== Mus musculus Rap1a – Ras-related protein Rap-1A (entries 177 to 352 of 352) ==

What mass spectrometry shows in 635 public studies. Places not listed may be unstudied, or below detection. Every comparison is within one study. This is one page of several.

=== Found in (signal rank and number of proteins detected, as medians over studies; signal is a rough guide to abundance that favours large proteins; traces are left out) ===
- colon epithelial cells: rank 2000 of 6800 (3 studies, 1600 to 2600)
- olfactory bulb: rank 1400 of 3600 (3 studies, 720 to 1700)
- bEnd.3 cells: rank 1800 of 5300 (2 studies, 450 to 3100)
- posterior presomitic mesoderm: rank 2100 of 7400 (1 study)
- Th17 cells: rank 1900 of 6000 (1 study)
- Th2 cells: rank 2100 of 7200 (2 studies, 510 to 3700)
- cultured hippocampal neurons: rank 1700 of 4400 (1 study)
- Hepa 1-6 cells: rank 2000 of 6100 (2 studies, 1800 to 2200)
- lung adenocarcinoma cells: rank 1900 of 5500 (1 study)
- B cells: rank 2200 of 6800 (2 studies, 1700 to 2700)
- AML12 cells: rank 1700 of 3900 (2 studies, 1600 to 1700)
- mixed forebrain culture: rank 1500 of 3300 (1 study)
- liver endothelial cells: rank 1700 of 4100 (1 study)
- neural retina: rank 2100 of 6200 (2 studies, 1000 to 3200)
- Hoxb8 progenitor cells: rank 1900 of 4800 (1 study)
- cerebrospinal fluid: rank 1300 of 2200 (1 study)
- bone marrow monocytes: rank 1700 of 4100 (1 study)
- heart left ventricle: rank 1900 of 4600 (4 studies, 670 to 2300)
- synovial fluid: rank 1200 of 2000 (1 study)
- immortalized macrophages: rank 2000 of 4900 (1 study)
- 3T3-L1 adipocytes: rank 1600 of 3000 (1 study)
- right atrium: rank 2200 of 5500 (1 study)
- skin: rank 1600 of 2600 (4 studies, 700 to 3100)
- embryo head: rank 2600 of 7400 (1 study)
- Neuro-2a cells: rank 2200 of 5200 (2 studies, 280 to 4200)
- lineage-negative bone marrow cells: rank 2000 of 4000 (1 study)
- marginal zone B cells: rank 2200 of 4900 (1 study)
- splenic marginal zone B cells: rank 2200 of 4900 (1 study)
- pluripotent stem cells: rank 2600 of 7000 (1 study)
- left atrium: rank 2300 of 5500 (1 study)
- neocortex: rank 2300 of 5100 (1 study)
- saliva: rank 1500 of 2200 (1 study)
- cecum: rank 2100 of 4200 (1 study)
- ML-1 cells: rank 2700 of 7000 (1 study)
- ileum: rank 2000 of 3800 (2 studies, 340 to 3700)
- prefrontal cortex: rank 2500 of 5600 (4 studies, 850 to 3800)
- osteoclasts: rank 2000 of 3400 (1 study)
- diaphragm: rank 2600 of 6100 (1 study)
- spermatocytes: rank 2800 of 7000 (1 study)
- peripheral nerve: rank 1900 of 2900 (1 study)
- submandibular gland: rank 2100 of 3900 (1 study)
- hippocampal graft (Homo sapiens with Mus musculus): rank 3000 of 7600 (1 study)
- gastruloids: rank 2700 of 5500 (1 study)
- CLU177 cells: rank 2400 of 4100 (1 study)
- sublingual gland: rank 2300 of 3900 (1 study)
- full-grown oocytes: rank 2200 of 3400 (1 study)
- T-cell blasts: rank 2500 of 4100 (1 study)
- primary myoblasts: rank 2500 of 4100 (1 study)
- fetal liver HSPCs: rank 2400 of 3800 (1 study)
- naive CD4+ T cells: rank 2500 of 3800 (2 studies, 2000 to 3000)
- colon epithelium (Mus musculus with Citrobacter rodentium): rank 3300 of 6300 (1 study)
- lung tumor: rank 2900 of 5000 (2 studies, 2900 to 3000)
- activated splenocytes: rank 3000 of 5000 (1 study)
- hematopoietic stem cells: rank 3000 of 4900 (2 studies, 610 to 5400)
- Ba/F3 cells: rank 3200 of 5700 (1 study)
- retinal progenitor cells: rank 3000 of 4700 (1 study)
- distal colon: rank 3300 of 6000 (1 study)
- skin fibroblasts: rank 3200 of 5400 (1 study)
- round spermatids: rank 3500 of 6100 (2 studies, 3300 to 3700)
- NIH-3T3 cells: rank 3400 of 5700 (5 studies, 1100 to 3500)
- proximal colon: rank 3600 of 5900 (1 study)
- fibroblasts: rank 3800 of 6400 (2 studies, 2800 to 4800)
- spermatogonia: rank 4100 of 7300 (1 study)
- lymph node T cells: rank 4200 of 7000 (1 study)
- B16-F10 cells: rank 4800 of 7400 (1 study)

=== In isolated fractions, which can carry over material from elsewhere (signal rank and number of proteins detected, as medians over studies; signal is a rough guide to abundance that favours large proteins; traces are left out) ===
- E0771 LM2 cells, plasma membrane: rank 20 of 3300 (1 study)
- sciatic nerve, myelin: rank 35 of 1000 (1 study)
- bone marrow-derived macrophages, phagosomes: rank 60 of 2100 (1 study)
- brain microvessels, microvascular fragments: rank 130 of 9100 (1 study)
- Melan-A cells, extracellular vesicles: rank 44 of 830 (1 study)
- 67NR cells, extracellular vesicles: rank 38 of 510 (1 study)
- GT1-7 cells, light organelle pellet: rank 110 of 3500 (1 study)
- RAW264.7 cells, exosomes: rank 56 of 790 (1 study)
- K7M2 cells, extracellular vesicles: rank 55 of 700 (1 study)
- cultured cancer cell lines, extracellular vesicles: rank 86 of 1400 (1 study)
- brain and spinal cord, myelin: rank 180 of 4400 (1 study)
- brain, myelin: rank 68 of 640 (5 studies, 26 to 70)
- spinal cord, insoluble fraction: rank 170 of 3800 (1 study)
- cytotoxic T cells, extracellular vesicles: rank 110 of 1500 (1 study)
- retina, membranes: rank 250 of 4200 (1 study)
- T-cell blasts, T-cell immunological synaptosomes: rank 250 of 3300 (1 study)
- bone marrow, membranes: rank 400 of 8500 (1 study)
- striatum, synaptosomes: rank 390 of 7800 (1 study)
- inferior colliculus, synaptosome-enriched P2 fraction: rank 370 of 4700 (1 study)
- COPI vesicles: rank 130 of 560 (1 study)
- heart, membranes: rank 380 of 4900 (1 study)
- lung, soluble fraction: rank 250 of 1900 (1 study)
- T-cell blasts, exosomes: rank 350 of 3500 (1 study)
- bone marrow-derived dendritic cells, phagosomes: rank 290 of 2300 (1 study)
- B16-F10 cells, extracellular vesicles: rank 220 of 1300 (1 study)
- hippocampus, synaptosomes: rank 400 of 4000 (4 studies, 390 to 980)
- C2C12 cells, nucleus: rank 510 of 5800 (1 study)
- blood plasma, extracellular vesicles: rank 280 of 1700 (2 studies, 210 to 360)
- induced regulatory T cells, cell surface: rank 340 of 2400 (1 study)
- dermal microvascular endothelial cells, extracellular vesicles: rank 420 of 3300 (1 study)
- synaptosomes: rank 360 of 2300 (2 studies)
- lung, insoluble fraction: rank 340 of 2000 (1 study)
- heart left ventricle, soluble fraction: rank 580 of 5500 (1 study)
- adipocytes, extracellular vesicles: rank 330 of 1800 (1 study)
- splenic dendritic cells, plasma membrane: rank 300 of 1400 (1 study)
- brain, mitochondria: rank 410 of 2400 (1 study)
- C2C12 cells, cytoplasm: rank 720 of 6900 (1 study)
- RAW264.7 cells, extracellular vesicles: rank 280 of 930 (1 study)
- lung, extracellular vesicles: rank 470 of 2600 (1 study)
- brown adipocytes, mitochondria: rank 530 of 3200 (1 study)
- hippocampus, P2 membrane fraction: rank 500 of 2900 (1 study)
- MC3T3-E1 cells, matrix vesicles: rank 420 of 1600 (1 study)
- RAW264.7 cells, phagosomes: rank 560 of 2800 (1 study)
- tail tendon, soluble fraction: rank 560 of 2600 (1 study)
- brain, membranes: rank 700 of 4000 (2 studies, 360 to 1000)
- gonadal white adipocytes, culture medium: rank 920 of 6900 (1 study)
- liver, cytoplasm: rank 970 of 6600 (1 study)
- liver, post-nuclear supernatant: rank 800 of 3800 (1 study)
- hippocampus, FACS-sorted mossy fiber synaptosomes: rank 640 of 2400 (1 study)
- heart, decellularized extracellular matrix: rank 670 of 2600 (1 study)
- brain, extracellular vesicles: rank 850 of 3700 (1 study)
- cerebral cortex, synaptosomes: rank 1300 of 8100 (1 study)
- liver, membranes: rank 860 of 3500 (1 study)
- primary myoblasts, cytoplasm: rank 1100 of 3800 (1 study)
- bone marrow, cytoplasm: rank 1500 of 7300 (1 study)
- hippocampus, cytosol: rank 1900 of 7800 (1 study)
- cerebral cortex, synaptoneurosomes: rank 2400 of 8600 (1 study)

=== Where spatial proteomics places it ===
- plasma membrane: liver, E14TG2a cells

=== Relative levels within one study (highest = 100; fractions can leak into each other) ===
- intestinal crypt (Paneth cell-enriched) 100, intestinal smooth muscle 80, intestinal villus 48
- lung 100, thymus 64, kidney 54, spleen 49
- lung 100, brain 90, stomach 86, large intestine 47, down to liver 12
- fractions of neural stem cells: whole 100, nucleus 86, cytosol 44
- striatum 100, septum 100, tectum 86, cerebellum 60, down to olfactory bulb 43
- fractions of 4T1 cells: small extracellular vesicles 100, large extracellular vesicles 68, blebbisomes 52, 2800 g pellet 34, down to motile vesicles 10

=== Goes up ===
- 4 weeks vs 1 week of age — brain of C57BL/6J mice — 2.2× (n=9)
- 12 weeks high-fat diet vs chow diet, in wild type — brown adipose tissue of mice — 1.9× (n=4)
- C. rodentium-attached vs non-attached cells, wild-type infection at 6 dpi — EpCAM+ colonic epithelial cells sorted from distal colon of C57BL/6 mice — 1.4× (n=3)
- CHIR99021 only (PD0325901 withdrawn) for 1 day vs 2iL — mouse E14Tg2a embryonic stem cells — 1.8× (n=3)
- PD0325901 only (CHIR99021 withdrawn) for 3 days vs 2iL — mouse E14Tg2a embryonic stem cells — 2.5× (n=3)
- day 4 neutrophils vs day 0 progenitors, control cells — neutrophils differentiated from mouse Hoxb8 cells for 4 days vs mouse Hoxb8 cell-derived progenitors, before differentiation — 2× (n=3)
- 4 weeks vs 1 week of age — kidney of C57BL/6J mice — 1.6× (n=10)
- E17 vs E15.5 — polysome fraction from neocortex of CD-1 mice — 1.6× (n=3)
- valinomycin vs vehicle — mouse NIH-3T3 fibroblasts — 3.6× (n=3)
- postnatal day 15 vs day 10 — oocytes isolated from mouse ovaries — 1.5× (n=6)
- IFN-γ activation vs resting — phagosomes isolated from RAW264.7 mouse macrophages — 2× (n=3)
- activated (CD11a-positive) vs control (CD11a-negative) CD4+ T cells, in P2rx7 knockout mice — flow-sorted splenic CD4+ T cells from Plasmodium chabaudi-infected mice at day 6 of infection — 2.1× (n=3)

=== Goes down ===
- leukemia with homozygous mutant IL7R vs control pro/pre-B cells — sorted CD45-intermediate B220-intermediate IgM-negative pro- and pre-B cell precursors from bone marrow of mice — 1.6× (n=3)
- medium from Atg7 knockout adipocytes vs medium from wild type adipocytes, both on high-fat diet — medium conditioned for 24 h by gonadal white adipose tissue adipocytes from high-fat-diet-fed mice — 1.7× (n=4)
- Lrrc58 siRNA B vs scramble siRNA — primary hepatocytes isolated from mouse liver, cultured — 1.3× (n=5)
- DEN-induced tumor vs saline-treated liver — mitochondria isolated from liver of adult C3H/HeJ mice — 1.8× (n=8)
- bleomycin (21 days) vs PBS, in wild type — lung of adult C57BL/6J mice — 1.5× (n=3)
- APP NL-G-F knock-in vs wild type, 12 months old — CD11b-positive microglia isolated from cerebrum of mice — 1.8× (n=3)
- valinomycin with oleic acid vs valinomycin alone — mouse NIH-3T3 fibroblasts — quantified only in Valinomycin (n=3)
- old vs young — back skin of mice — 1.9× (n=4)
- pathogenic Th2 (TSLP + anti-GITR) vs classical Th2 polarisation, in HDAC1 knockout cells — in vitro polarised CD4+ T cells from spleen and lymph nodes of mice — 1.3× (n=4)

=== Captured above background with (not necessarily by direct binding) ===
- CD6-Strep-tag pull-down vs untagged wild-type control, both treated 300 s with pervanadate — Strep-Tactin pull-downs from long-term expanded primary CD4+ T cells of C57BL/6 mice — 2.3× (n=9)
- CD5-OST pull-down vs wild-type control pull-down, not stimulated — Strep-Tactin pull-downs from short-term expanded primary CD4+ T cells of mice — quantified only in CD5 unstimulated (n=3)
- CD5-OST pull-down vs wild-type control pull-down, anti-CD3 and anti-CD4 stimulation for 120 s — Strep-Tactin pull-downs from short-term expanded primary CD4+ T cells of mice — quantified only in CD5 120 s (n=3)
- CD5-OST pull-down vs wild-type control pull-down, anti-CD3 and anti-CD4 stimulation for 300 s — Strep-Tactin pull-downs from short-term expanded primary CD4+ T cells of mice — quantified only in CD5 300 s (n=3)
- DBT antibody IP vs IgG IP, wild-type mice — anti-DBT immunoprecipitates from heart lysates of mice — quantified only in DBT IP WT (n=3)
- TRF2 ChIP vs IgG ChIP — ChIP pull-downs of crosslinked chromatin from mouse liver — 3.6× (n=4)
- B2 SINE 5' fragment RNA pull-down vs biotin-only pull-down — sciatic nerve axoplasm of mice, pulled down with biotinylated RNA — 3.6× (n=3)
- B2 SINE 3' fragment RNA pull-down vs biotin-only pull-down — sciatic nerve axoplasm of mice, pulled down with biotinylated RNA — 2.7× (n=3)

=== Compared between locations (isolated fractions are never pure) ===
- MoVes vs small EVs — extracellular vesicles from mouse 4T1 breast cancer cells — 6.3× lower (n=3)
- MoVes vs large EVs — extracellular vesicles from mouse 4T1 breast cancer cells — 5.7× lower (n=3)
- cerebellum vs hippocampus, males — Mus musculus synaptic membranes — 2× higher (n=4)
- GFP-positive interneurons vs GFP-negative cells, both from sham mice — Mus musculus — 2.9× lower (n=6)
- GFP-positive interneurons vs GFP-negative cells, both sham — Mus musculus — 1.6× lower (n=6)
- crypt region (Paneth cell-enriched) vs villi — laser-capture microdissected regions of mouse small intestine — 2.1× higher (n=3)
- pericentric heterochromatin vs whole nuclei, liver — Mus musculus liver — quantified only in liver nuclei (n=3)
- liver vs brain — Mus musculus — 1.6× lower (n=2)
- lung vs kidney — Mus musculus — 1.6× higher (n=3)
- lung vs liver, ZT10 — Mus musculus nuclear extract — 4.5× higher (n=3)
- mesangial cells vs endothelial cells — Mus musculus — 1.9× higher (n=5)
- nucleus vs cytosol — mouse neural stem cells — 1.8× higher (n=4)
- sorted mast cells vs total peritoneal exudate cells — Mus musculus — 1.9× higher (n=6)
- epithelial cell-enriched fraction vs whole jejunum tissue — Mus musculus — 1.6× lower (n=9)
- TIS vs parental cell lysate — Mus musculus T-cell blasts — 60× higher (n=3)
- exosomes vs parental cell lysate — Mus musculus T-cell blasts — 3.3× higher (n=3)
- exosomes vs parental cell lysate — Mus musculus T-cell blasts — 35× higher (n=3)

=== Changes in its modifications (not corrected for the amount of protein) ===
- S39 phosphorylation (P62835): 450 mOsm/l medium vs 350 mOsm/l control, both at 37 °C — quiescent primary lung fibroblasts from mice, grown to confluence in culture — 2.1× higher (n=2)